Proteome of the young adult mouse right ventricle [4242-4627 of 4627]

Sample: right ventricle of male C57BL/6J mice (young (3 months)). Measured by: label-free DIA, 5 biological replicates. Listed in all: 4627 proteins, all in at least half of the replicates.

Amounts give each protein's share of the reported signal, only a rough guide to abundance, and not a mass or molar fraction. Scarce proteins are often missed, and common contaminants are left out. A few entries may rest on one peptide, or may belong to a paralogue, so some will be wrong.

Rank,Gene name,Protein name,Abundance (ppm),Seen in
4242,B3glct,"Beta-1,3-glucosyltransferase",1.9,3/5
4243,Ythdc2,3'-5' RNA helicase YTHDC2,1.9,5/5
4244,Tspan31,Tetraspanin-31,1.9,5/5
4245,Fam76a,Protein FAM76A,1.9,5/5
4246,Znf740,Zinc finger protein 740,1.9,4/5
4247,Hgh1,Protein HGH1 homolog,1.9,3/5
4248,Rrp12,RRP12-like protein,1.9,4/5
4249,Adam9,Disintegrin and metalloproteinase domain-containing protein 9,1.8,5/5
4250,Adgrl2,Adhesion G protein-coupled receptor L2,1.8,5/5
4251,Golga1,Golgin subfamily A member 1,1.8,4/5
4252,Heatr5b,HEAT repeat-containing protein 5B,1.8,5/5
4253,Pex1,Peroxisomal ATPase PEX1,1.8,5/5
4254,Stk3,Serine/threonine-protein kinase 3,1.8,3/5
4255,Hip1r,Huntingtin-interacting protein 1-related protein,1.8,4/5
4256,Mapt,Microtubule-associated protein tau,1.8,3/5
4257,Eif2b2,Translation initiation factor eIF2B subunit beta,1.8,5/5
4258,Kcmf1,E3 ubiquitin-protein ligase KCMF1,1.8,5/5
4259,Cdkn1b,Cyclin-dependent kinase inhibitor 1B,1.8,5/5
4260,Tubb4a,Tubulin beta-4A chain,1.8,4/5
4261,Mtif3,"Translation initiation factor IF-3, mitochondrial",1.8,5/5
4262,Magi3,"Membrane-associated guanylate kinase, WW and PDZ domain-containing protein 3",1.8,4/5
4263,Cdc42bpa,Serine/threonine-protein kinase MRCK alpha,1.8,4/5
4264,Gba2,Non-lysosomal glucosylceramidase,1.8,4/5
4265,Gatd1,Glutamine amidotransferase-like class 1 domain-containing protein 1,1.8,4/5
4266,Acbd3,Golgi resident protein GCP60,1.8,3/5
4267,Tp53bp1,TP53-binding protein 1,1.8,3/5
4268,Trafd1,TRAF-type zinc finger domain-containing protein 1,1.8,5/5
4269,Nf2,Merlin,1.7,5/5
4270,Arfgap1,ADP-ribosylation factor GTPase-activating protein 1,1.7,3/5
4271,Mtmr6,"Phosphatidylinositol-3,5-bisphosphate 3-phosphatase MTMR6",1.7,5/5
4272,Plxnd1,Plexin-D1,1.7,3/5
4273,Sidt2,SID1 transmembrane family member 2,1.7,4/5
4274,Gpihbp1,Glycosylphosphatidylinositol-anchored high density lipoprotein-binding protein 1,1.7,5/5
4275,Cnot3,CCR4-NOT transcription complex subunit 3,1.7,5/5
4276,Rnf213,E3 ubiquitin-protein ligase RNF213,1.7,5/5
4277,Stard3nl,STARD3 N-terminal-like protein,1.7,3/5
4278,Prpsap1,Phosphoribosyl pyrophosphate synthase-associated protein 1,1.7,5/5
4279,Cbx5,Chromobox protein homolog 5,1.7,4/5
4280,Meis1,Homeobox protein Meis1,1.7,3/5
4281,Reck,Reversion-inducing cysteine-rich protein with Kazal motifs,1.7,5/5
4282,Mrs2,"Magnesium transporter MRS2 homolog, mitochondrial",1.7,3/5
4283,Kdsr,3-ketodihydrosphingosine reductase,1.7,4/5
4284,Ccdc25,Coiled-coil domain-containing protein 25,1.7,5/5
4285,Dcaf7,DDB1- and CUL4-associated factor 7,1.7,4/5
4286,Slc35b4,Nucleotide sugar transporter SLC35B4,1.7,4/5
4287,Serpinb8,Serpin B8,1.7,5/5
4288,Dcun1d4,DCN1-like protein 4,1.7,4/5
4289,Acat2,"Acetyl-CoA acetyltransferase, cytosolic",1.7,4/5
4290,Rbck1,RanBP-type and C3HC4-type zinc finger-containing protein 1,1.7,5/5
4291,Ppp1r37,Protein phosphatase 1 regulatory subunit 37,1.7,4/5
4292,Rgl3,Ral guanine nucleotide dissociation stimulator-like 3,1.7,4/5
4293,Kat7,Histone acetyltransferase KAT7,1.7,3/5
4294,Snx7,Sorting nexin-7,1.7,5/5
4295,Ythdf2,YTH domain-containing family protein 2,1.7,5/5
4296,Sipa1l2,Signal-induced proliferation-associated 1-like protein 2,1.7,5/5
4297,Commd7,COMM domain-containing protein 7,1.7,3/5
4298,Wdr20,WD repeat-containing protein 20,1.7,4/5
4299,Plxnb1,Plexin-B1,1.7,4/5
4300,Mettl16,RNA N(6)-adenosine-methyltransferase METTL16,1.7,3/5
4301,Slc3a2,Amino acid transporter heavy chain SLC3A2,1.6,5/5
4302,Pes1,Pescadillo homolog,1.6,5/5
4303,Zc3h4,Zinc finger CCCH domain-containing protein 4,1.6,5/5
4304,Q8R3Y5,Uncharacterized protein C19orf47 homolog,1.6,5/5
4305,Gmds,"GDP-mannose 4,6 dehydratase",1.6,3/5
4306,Ppp2r3d,Serine/threonine-protein phosphatase 2A regulatory subunit B'' subunit delta,1.6,4/5
4307,Coil,Coilin,1.6,5/5
4308,Gtf3c5,General transcription factor 3C polypeptide 5,1.6,5/5
4309,Dtx3l,E3 ubiquitin-protein ligase DTX3L,1.6,3/5
4310,Ddhd2,Triacylglycerol hydrolase DDHD2,1.6,3/5
4311,Ston1,Stonin-1,1.6,5/5
4312,Wdr24,GATOR2 complex protein WDR24,1.6,4/5
4313,Sympk,Symplekin,1.6,5/5
4314,Rpap1,RNA polymerase II-associated protein 1,1.6,3/5
4315,Nucb2,Nucleobindin-2,1.6,5/5
4316,Nptn,Neuroplastin,1.6,3/5
4317,P33monox,Putative monooxygenase p33MONOX,1.6,5/5
4318,Mvk,Mevalonate kinase,1.6,3/5
4319,Fam120b,Constitutive coactivator of peroxisome proliferator-activated receptor gamma,1.6,4/5
4320,Eny2,Transcription and mRNA export factor ENY2,1.6,4/5
4321,Mib1,E3 ubiquitin-protein ligase MIB1,1.6,5/5
4322,Arfrp1,ADP-ribosylation factor-related protein 1,1.6,5/5
4323,Znf638,Zinc finger protein 638,1.6,5/5
4324,Pak1ip1,p21-activated protein kinase-interacting protein 1,1.6,4/5
4325,Scly,Selenocysteine lyase,1.6,3/5
4326,Rad50,DNA repair protein RAD50,1.6,5/5
4327,Cyb5d2,Neuferricin,1.6,5/5
4328,Wdfy3,WD repeat and FYVE domain-containing protein 3,1.6,4/5
4329,Ptp4a3,Protein tyrosine phosphatase type IVA 3,1.6,3/5
4330,Wdr43,WD repeat-containing protein 43,1.6,5/5
4331,Sharpin,Sharpin,1.6,5/5
4332,Tysnd1,Peroxisomal leader peptide-processing protease,1.5,3/5
4333,Alkbh7,"Alpha-ketoglutarate-dependent dioxygenase alkB homolog 7, mitochondrial",1.5,5/5
4334,Polrmt,"DNA-directed RNA polymerase, mitochondrial",1.5,5/5
4335,Rgs10,Regulator of G-protein signaling 10,1.5,3/5
4336,Map6,Microtubule-associated protein 6,1.5,3/5
4337,Eif6,Eukaryotic translation initiation factor 6,1.5,5/5
4338,Pdgfrb,Platelet-derived growth factor receptor beta,1.5,3/5
4339,Gga2,ADP-ribosylation factor-binding protein GGA2,1.5,3/5
4340,Casp7,Caspase-7,1.5,3/5
4341,Maea,E3 ubiquitin-protein transferase MAEA,1.5,4/5
4342,Kdm3b,Lysine-specific demethylase 3B,1.5,5/5
4343,Khdc4,KH homology domain-containing protein 4,1.5,3/5
4344,Pfdn2,Prefoldin subunit 2,1.5,5/5
4345,Pithd1,PITH domain-containing protein 1,1.5,4/5
4346,Mtmr3,"Phosphatidylinositol-3,5-bisphosphate 3-phosphatase MTMR3",1.5,5/5
4347,Rpusd3,Mitochondrial mRNA pseudouridine synthase Rpusd3,1.5,3/5
4348,Ptk7,Inactive tyrosine-protein kinase 7,1.5,4/5
4349,Cpe,Carboxypeptidase E,1.5,3/5
4350,Npr2,Atrial natriuretic peptide receptor 2,1.5,3/5
4351,Tubgcp3,Gamma-tubulin complex component 3,1.5,3/5
4352,Dnmbp,Dynamin-binding protein,1.5,4/5
4353,Mix23,Protein MIX23,1.5,4/5
4354,Agap1,"Arf-GAP with GTPase, ANK repeat and PH domain-containing protein 1",1.5,3/5
4355,Srpk1,SRSF protein kinase 1,1.5,5/5
4356,Asxl1,Polycomb group protein ASXL1,1.5,5/5
4357,Tm4sf1,Transmembrane 4 L6 family member 1,1.5,5/5
4358,Eloa,Elongin-A,1.5,3/5
4359,C5ar1,C5a anaphylatoxin chemotactic receptor 1,1.5,4/5
4360,Rbpj,Recombining binding protein suppressor of hairless,1.5,5/5
4361,Pip4p1,"Type 1 phosphatidylinositol 4,5-bisphosphate 4-phosphatase",1.5,4/5
4362,Sec22a,Vesicle-trafficking protein SEC22a,1.5,3/5
4363,Sv2a,Synaptic vesicle glycoprotein 2A,1.5,5/5
4364,Prpf38a,Pre-mRNA-splicing factor 38A,1.5,3/5
4365,Parg,Poly(ADP-ribose) glycohydrolase,1.5,3/5
4366,Cend1,Cell cycle exit and neuronal differentiation protein 1,1.5,5/5
4367,Gulp1,PTB domain-containing engulfment adapter protein 1,1.5,4/5
4368,Slc33a1,Acetyl-coenzyme A transporter 1,1.4,5/5
4369,Mknk1,MAP kinase-interacting serine/threonine-protein kinase 1,1.4,5/5
4370,Iftap,Intraflagellar transport-associated protein,1.4,5/5
4371,Rint1,RAD50-interacting protein 1,1.4,3/5
4372,Stag2,Cohesin subunit SA-2,1.4,4/5
4373,Thoc5,THO complex subunit 5 homolog,1.4,3/5
4374,Arl2bp,ADP-ribosylation factor-like protein 2-binding protein,1.4,4/5
4375,Zfyve27,Protrudin,1.4,4/5
4376,Ephb3,Ephrin type-B receptor 3,1.4,5/5
4377,Mycbp2,E3 ubiquitin-protein ligase MYCBP2,1.4,5/5
4378,Th,Tyrosine 3-monooxygenase,1.4,5/5
4379,Atp2c1,Calcium-transporting ATPase type 2C member 1,1.4,4/5
4380,Ptpn21,Tyrosine-protein phosphatase non-receptor type 21,1.4,4/5
4381,Pdzd8,PDZ domain-containing protein 8,1.4,3/5
4382,Slc25a28,Mitoferrin-2,1.4,5/5
4383,Kalrn,Kalirin,1.4,5/5
4384,Abcd2,ATP-binding cassette sub-family D member 2,1.4,4/5
4385,Nbea,Neurobeachin,1.4,5/5
4386,Adam15,Disintegrin and metalloproteinase domain-containing protein 15,1.4,3/5
4387,Rft1,Man(5)GlcNAc(2)-PP-dolichol translocation protein RFT1,1.4,5/5
4388,Saa4,Serum amyloid A-4 protein,1.4,3/5
4389,Ikbip,Inhibitor of nuclear factor kappa-B kinase-interacting protein,1.4,5/5
4390,Znfx1,NFX1-type zinc finger-containing protein 1,1.4,3/5
4391,Slc47a1,Multidrug and toxin extrusion protein 1,1.4,4/5
4392,Pik3c2a,Phosphatidylinositol 4-phosphate 3-kinase C2 domain-containing subunit alpha,1.4,4/5
4393,Dennd1b,DENN domain-containing protein 1B,1.4,5/5
4394,Aven,Cell death regulator Aven,1.4,4/5
4395,Shroom4,Protein Shroom4,1.4,3/5
4396,Xab2,Pre-mRNA-splicing factor SYF1,1.4,5/5
4397,Pgap4,GPI-N-acetylgalactosamine transferase PGAP4,1.4,5/5
4398,Ass1,Argininosuccinate synthase,1.4,3/5
4399,Nat10,RNA cytidine acetyltransferase,1.4,3/5
4400,Prmt7,Protein arginine N-methyltransferase 7,1.4,5/5
4401,Arhgef5,Rho guanine nucleotide exchange factor 5,1.4,5/5
4402,Dpysl5,Dihydropyrimidinase-related protein 5,1.4,5/5
4403,Drap1,Dr1-associated corepressor,1.4,4/5
4404,Megf6,Multiple epidermal growth factor-like domains protein 6,1.4,4/5
4405,Tcf4,Transcription factor 4,1.4,4/5
4406,Otud7b,OTU domain-containing protein 7B,1.4,5/5
4407,Tspan14,Tetraspanin-14,1.4,5/5
4408,Dph1,2-(3-amino-3-carboxypropyl)histidine synthase subunit 1,1.3,5/5
4409,Frmd4a,FERM domain-containing protein 4A,1.3,5/5
4410,Inpp5d,"Phosphatidylinositol 3,4,5-trisphosphate 5-phosphatase 1",1.3,5/5
4411,Atrx,Transcriptional regulator ATRX,1.3,4/5
4412,Cct6b,T-complex protein 1 subunit zeta-2,1.3,3/5
4413,Tsc1,Hamartin,1.3,5/5
4414,Gtpbp3,"5-taurinomethyluridine-[tRNA] synthase subunit GTPB3, mitochondrial",1.3,3/5
4415,Itgb3,Integrin beta-3,1.3,5/5
4416,Shroom2,Protein Shroom2,1.3,5/5
4417,Rnf181,E3 ubiquitin-protein ligase RNF181,1.3,3/5
4418,Dnajc16,DnaJ homolog subfamily C member 16,1.3,4/5
4419,Mme,Neprilysin,1.3,3/5
4420,F9,Coagulation factor IX,1.3,5/5
4421,Epb41l4a,Band 4.1-like protein 4A,1.3,3/5
4422,Znf598,E3 ubiquitin-protein ligase ZNF598,1.3,5/5
4423,B4galt7,"Beta-1,4-galactosyltransferase 7",1.3,3/5
4424,Mlst8,Target of rapamycin complex subunit LST8,1.3,3/5
4425,Snupn,Snurportin-1,1.3,5/5
4426,Celf2,CUGBP Elav-like family member 2,1.3,3/5
4427,Cttnbp2nl,CTTNBP2 N-terminal-like protein,1.3,5/5
4428,Gkap1,G kinase-anchoring protein 1,1.3,5/5
4429,Irs1,Insulin receptor substrate 1,1.3,5/5
4430,Crtap,Cartilage-associated protein,1.3,3/5
4431,Ngrn,Neugrin,1.3,3/5
4432,Mgp,Matrix Gla protein,1.3,3/5
4433,Map4k4,Mitogen-activated protein kinase kinase kinase kinase 4,1.3,4/5
4434,Dhps,Deoxyhypusine synthase,1.3,5/5
4435,Parl,"Presenilin-associated rhomboid-like protein, mitochondrial",1.3,5/5
4436,Nck2,Cytoplasmic protein NCK2,1.2,4/5
4437,Atxn3,Ataxin-3,1.2,4/5
4438,Inpp4b,"Type II inositol 3,4-bisphosphate 4-phosphatase",1.2,3/5
4439,Neu3,Sialidase-3,1.2,4/5
4440,Scamp2,Secretory carrier-associated membrane protein 2,1.2,4/5
4441,Fbxl15,F-box/LRR-repeat protein 15,1.2,4/5
4442,Khnyn,Protein KHNYN,1.2,4/5
4443,Sash1,SAM and SH3 domain-containing protein 1,1.2,5/5
4444,Noc4l,Nucleolar complex protein 4 homolog,1.2,3/5
4445,Rit1,GTP-binding protein Rit1,1.2,3/5
4446,Abhd6,Monoacylglycerol lipase ABHD6,1.2,3/5
4447,Itpr2,"Inositol 1,4,5-trisphosphate-gated calcium channel ITPR2",1.2,5/5
4448,Slc2a1,"Solute carrier family 2, facilitated glucose transporter member 1",1.2,4/5
4449,Perp,p53 apoptosis effector related to PMP-22,1.2,3/5
4450,Ncoa1,Nuclear receptor coactivator 1,1.2,5/5
4451,Elp5,Elongator complex protein 5,1.2,5/5
4452,Gnpnat1,Glucosamine 6-phosphate N-acetyltransferase,1.2,4/5
4453,Sec23b,Protein transport protein Sec23B,1.2,3/5
4454,Ccdc85c,Coiled-coil domain-containing protein 85C,1.2,5/5
4455,Cux1,Protein CASP,1.2,5/5
4456,Coa8,Cytochrome c oxidase assembly factor 8,1.2,5/5
4457,Toe1,Target of EGR1 protein 1,1.2,3/5
4458,Ssh3,Protein phosphatase Slingshot homolog 3,1.2,3/5
4459,Akap13,A-kinase anchor protein 13,1.1,4/5
4460,Mterf4,"Transcription termination factor 4, mitochondrial",1.1,3/5
4461,Pnpla7,Patatin-like phospholipase domain-containing protein 7,1.1,5/5
4462,Masp1,Mannan-binding lectin serine protease 1,1.1,4/5
4463,Edc3,Enhancer of mRNA-decapping protein 3,1.1,5/5
4464,Dnajc1,DnaJ homolog subfamily C member 1,1.1,3/5
4465,Iws1,Protein IWS1 homolog,1.1,4/5
4466,Pard3,Partitioning defective 3 homolog,1.1,5/5
4467,Maco1,Macoilin,1.1,3/5
4468,Q91WD4,UPF0415 protein C7orf25 homolog,1.1,5/5
4469,Nudt15,Nucleotide triphosphate diphosphatase NUDT15,1.1,5/5
4470,Adcy5,Adenylate cyclase type 5,1.1,5/5
4471,Unc45a,Protein unc-45 homolog A,1.1,3/5
4472,Usp46,Ubiquitin carboxyl-terminal hydrolase 46,1.1,5/5
4473,Nr2c2,Nuclear receptor subfamily 2 group C member 2,1.1,4/5
4474,Derpc,Decreased expression in renal and prostate cancer protein,1.1,3/5
4475,Fbxl4,F-box/LRR-repeat protein 4,1.1,4/5
4476,Sparc,SPARC,1.1,3/5
4477,Pitpnm1,Membrane-associated phosphatidylinositol transfer protein 1,1.1,3/5
4478,Glipr2,Golgi-associated plant pathogenesis-related protein 1,1.1,4/5
4479,Ppfia2,Liprin-alpha-2,1.1,3/5
4480,Mre11,Double-strand break repair protein MRE11,1.1,5/5
4481,Atp11b,Phospholipid-transporting ATPase IF,1.1,4/5
4482,Tbx20,T-box transcription factor TBX20,1.1,3/5
4483,Alg14,UDP-N-acetylglucosamine transferase subunit ALG14,1.1,3/5
4484,Gdap2,Ganglioside-induced differentiation-associated protein 2,1.1,3/5
4485,Eif2ak2,"Interferon-induced, double-stranded RNA-activated protein kinase",1.1,5/5
4486,Dnttip1,Deoxynucleotidyltransferase terminal-interacting protein 1,1.1,3/5
4487,Mnat1,CDK-activating kinase assembly factor MAT1,1.1,4/5
4488,Gab1,GRB2-associated-binding protein 1,1,3/5
4489,Maf1,Repressor of RNA polymerase III transcription MAF1 homolog,1,5/5
4490,Sgpl1,Sphingosine-1-phosphate lyase 1,1,3/5
4491,Mbd1,Methyl-CpG-binding domain protein 1,1,4/5
4492,Stn1,CST complex subunit STN1,1,3/5
4493,Gatad2a,Transcriptional repressor p66 alpha,1,5/5
4494,Glmn,Glomulin,1,4/5
4495,Rictor,Rapamycin-insensitive companion of mTOR,1,4/5
4496,Zhx3,Zinc fingers and homeoboxes protein 3,1,4/5
4497,Zcchc8,Zinc finger CCHC domain-containing protein 8,1,4/5
4498,Gtpbp10,GTP-binding protein 10,1,3/5
4499,Plxna2,Plexin-A2,1,5/5
4500,Wdr41,WD repeat-containing protein 41,1,3/5
4501,Phf24,PHD finger protein 24,1,5/5
4502,Champ1,Chromosome alignment-maintaining phosphoprotein 1,1,4/5
4503,Iqsec2,IQ motif and SEC7 domain-containing protein 2,0.99,3/5
4504,Ppm1j,Protein phosphatase 1J,0.99,3/5
4505,Gosr1,Golgi SNAP receptor complex member 1,0.99,4/5
4506,Itga9,Integrin alpha-9,0.98,3/5
4507,Ctu2,Cytoplasmic tRNA 2-thiolation protein 2,0.97,3/5
4508,Creld2,Protein disulfide isomerase Creld2,0.97,3/5
4509,Tbc1d1,TBC1 domain family member 1,0.97,3/5
4510,Trio,Triple functional domain protein,0.96,3/5
4511,Ceacam2,Cell adhesion molecule CEACAM2,0.96,4/5
4512,Gga3,ADP-ribosylation factor-binding protein GGA3,0.96,4/5
4513,Polr2g,DNA-directed RNA polymerase II subunit RPB7,0.95,3/5
4514,Trim65,E3 ubiquitin-protein ligase TRIM65,0.95,5/5
4515,Zc3h14,Zinc finger CCCH domain-containing protein 14,0.94,3/5
4516,Prkacb,cAMP-dependent protein kinase catalytic subunit beta,0.94,3/5
4517,Dennd1a,DENN domain-containing protein 1A,0.94,4/5
4518,Msl1,Male-specific lethal 1 homolog,0.94,5/5
4519,Fam241a,Uncharacterized protein FAM241A,0.94,5/5
4520,Traf3,TNF receptor-associated factor 3,0.93,3/5
4521,Cdk5rap1,Mitochondrial tRNA methylthiotransferase CDK5RAP1,0.93,5/5
4522,Bop1,Ribosome biogenesis protein BOP1,0.92,4/5
4523,Psmd10,26S proteasome non-ATPase regulatory subunit 10,0.92,3/5
4524,Gtf3c2,General transcription factor 3C polypeptide 2,0.92,4/5
4525,Bysl,Bystin,0.91,5/5
4526,Dennd5b,DENN domain-containing protein 5B,0.9,3/5
4527,Mbd3,Methyl-CpG-binding domain protein 3,0.9,3/5
4528,Phactr4,Phosphatase and actin regulator 4,0.9,4/5
4529,Tjap1,Tight junction-associated protein 1,0.9,3/5
4530,Ints7,Integrator complex subunit 7,0.9,3/5
4531,Kif3a,Kinesin-like protein KIF3A,0.9,4/5
4532,Ube2g1,Ubiquitin-conjugating enzyme E2 G1,0.89,3/5
4533,Spns2,Sphingosine-1-phosphate transporter SPNS2,0.89,5/5
4534,Dnajc2,DnaJ homolog subfamily C member 2,0.89,3/5
4535,Txlng,Gamma-taxilin,0.88,3/5
4536,Aldh3a1,"Aldehyde dehydrogenase, dimeric NADP-preferring",0.87,3/5
4537,Gipc3,PDZ domain-containing protein GIPC3,0.86,4/5
4538,Stim2,Stromal interaction molecule 2,0.86,3/5
4539,Plxdc2,Plexin domain-containing protein 2,0.85,3/5
4540,Pdgfra,Platelet-derived growth factor receptor alpha,0.85,3/5
4541,Colec11,Collectin-11,0.85,4/5
4542,Ints3,Integrator complex subunit 3,0.85,3/5
4543,Fuca2,Plasma alpha-L-fucosidase,0.85,3/5
4544,Smpd3,Sphingomyelin phosphodiesterase 3,0.85,5/5
4545,Zc3h11a,Zinc finger CCCH domain-containing protein 11A,0.84,5/5
4546,Zfyve21,Zinc finger FYVE domain-containing protein 21,0.83,3/5
4547,Slc9a7,Sodium/hydrogen exchanger 7,0.82,3/5
4548,Pstpip2,Proline-serine-threonine phosphatase-interacting protein 2,0.82,3/5
4549,Papola,Poly(A) polymerase alpha,0.82,3/5
4550,Ppm1h,Protein phosphatase 1H,0.81,3/5
4551,Baiap2,BAR/IMD domain-containing adapter protein 2,0.81,5/5
4552,Ptdss1,Phosphatidylserine synthase 1,0.81,4/5
4553,Taf6,Transcription initiation factor TFIID subunit 6,0.81,5/5
4554,Rem1,GTP-binding protein REM 1,0.8,3/5
4555,Map1a,Microtubule-associated protein 1A,0.79,3/5
4556,Farp2,"FERM, ARHGEF and pleckstrin domain-containing protein 2",0.78,3/5
4557,Zmym4,Zinc finger MYM-type protein 4,0.78,3/5
4558,Nsun6,tRNA (cytosine(72)-C(5))-methyltransferase NSUN6,0.78,3/5
4559,Men1,Menin,0.76,5/5
4560,Rgs3,Regulator of G-protein signaling 3,0.75,3/5
4561,Ankrd52,Serine/threonine-protein phosphatase 6 regulatory ankyrin repeat subunit C,0.74,3/5
4562,Paox,Peroxisomal N(1)-acetyl-spermine/spermidine oxidase,0.73,4/5
4563,Setd1a,Histone-lysine N-methyltransferase SETD1A,0.73,4/5
4564,Rcor3,REST corepressor 3,0.72,5/5
4565,Napb,Beta-soluble NSF attachment protein,0.72,4/5
4566,Ampd2,AMP deaminase 2,0.72,3/5
4567,Phax,Phosphorylated adapter RNA export protein,0.72,3/5
4568,Hmgn2,Non-histone chromosomal protein HMG-17,0.71,5/5
4569,She,SH2 domain-containing adapter protein E,0.7,3/5
4570,Epb41l1,Band 4.1-like protein 1,0.7,3/5
4571,Afap1,Actin filament-associated protein 1,0.7,3/5
4572,Septin10,Septin-10,0.69,3/5
4573,Zmat2,Zinc finger matrin-type protein 2,0.69,5/5
4574,Sh3pxd2a,SH3 and PX domain-containing protein 2A,0.69,4/5
4575,Lsmem1,Leucine-rich single-pass membrane protein 1,0.68,4/5
4576,Cyp2u1,Cytochrome P450 2U1,0.68,4/5
4577,Abl1,Tyrosine-protein kinase ABL1,0.67,5/5
4578,Irf2bp2,Interferon regulatory factor 2-binding protein 2,0.67,5/5
4579,Stx6,Syntaxin-6,0.66,3/5
4580,Heatr6,HEAT repeat-containing protein 6,0.65,3/5
4581,Rpain,RPA-interacting protein,0.65,5/5
4582,Heatr5a,HEAT repeat-containing protein 5A,0.65,3/5
4583,Atp11c,Phospholipid-transporting ATPase 11C,0.63,3/5
4584,Zswim8,Zinc finger SWIM domain-containing protein 8,0.63,3/5
4585,C2cd2,C2 domain-containing protein 2,0.61,3/5
4586,Dock4,Dedicator of cytokinesis protein 4,0.6,3/5
4587,Gpat4,Glycerol-3-phosphate acyltransferase 4,0.6,4/5
4588,Rsrp1,Arginine/serine-rich protein 1,0.6,4/5
4589,Ngp,Neutrophilic granule protein,0.59,3/5
4590,Bcar1,Breast cancer anti-estrogen resistance protein 1,0.59,3/5
4591,Tango6,Transport and Golgi organization protein 6 homolog,0.59,3/5
4592,Med1,Mediator of RNA polymerase II transcription subunit 1,0.57,3/5
4593,Rhbdf2,Inactive rhomboid protein 2,0.57,5/5
4594,Lcat,Phosphatidylcholine-sterol acyltransferase,0.56,3/5
4595,Smg1,Serine/threonine-protein kinase SMG1,0.56,3/5
4596,Ncor1,Nuclear receptor corepressor 1,0.54,3/5
4597,Nup50,Nuclear pore complex protein Nup50,0.53,4/5
4598,Steep1,STING ER exit protein,0.52,4/5
4599,Gimap9,GTPase IMAP family member 9,0.52,3/5
4600,Smpdl3b,Acid sphingomyelinase-like phosphodiesterase 3b,0.5,3/5
4601,Dstyk,Dual serine/threonine and tyrosine protein kinase,0.48,3/5
4602,Was,Actin nucleation-promoting factor WAS,0.48,3/5
4603,Nol9,Polynucleotide 5'-hydroxyl-kinase NOL9,0.46,3/5
4604,Sfswap,"Splicing factor, suppressor of white-apricot homolog",0.45,3/5
4605,Hat1,Histone acetyltransferase type B catalytic subunit,0.45,3/5
4606,Tdrp,Testis development-related protein,0.41,3/5
4607,Dmxl1,DmX-like protein 1,0.4,3/5
4608,Sdf4,45 kDa calcium-binding protein,0.39,3/5
4609,Elmo2,Engulfment and cell motility protein 2,0.39,3/5
4610,Itpk1,Inositol-tetrakisphosphate 1-kinase,0.39,5/5
4611,Mrto4,mRNA turnover protein 4 homolog,0.36,3/5
4612,Prr12,Proline-rich protein 12,0.35,3/5
4613,Robo4,Roundabout homolog 4,0.35,3/5
4614,Scpep1,Retinoid-inducible serine carboxypeptidase,0.34,4/5
4615,Alg9,"Alpha-1,2-mannosyltransferase ALG9",0.33,4/5
4616,Rb1cc1,RB1-inducible coiled-coil protein 1,0.33,3/5
4617,Neurl4,Neuralized-like protein 4,0.32,3/5
4618,Znf148,Zinc finger protein 148,0.3,3/5
4619,Q9D9H8,Mitochondrial protein C2orf69 homolog,0.3,3/5
4620,Ltn1,E3 ubiquitin-protein ligase listerin,0.29,3/5
4621,Tor1aip2,Torsin-1A-interacting protein 2,0.26,3/5
4622,Dvl1,Segment polarity protein dishevelled homolog DVL-1,0.26,4/5
4623,Fbh1,F-box DNA helicase 1,0.25,3/5
4624,Cadps,Calcium-dependent secretion activator 1,0.24,3/5
4625,Kdelr1/Kdelr2,ER lumen protein-retaining receptor 1,0.24,3/5
4626,Ints12,Integrator complex subunit 12,0.23,3/5
4627,Clstn1,Calsyntenin-1,0.23,3/5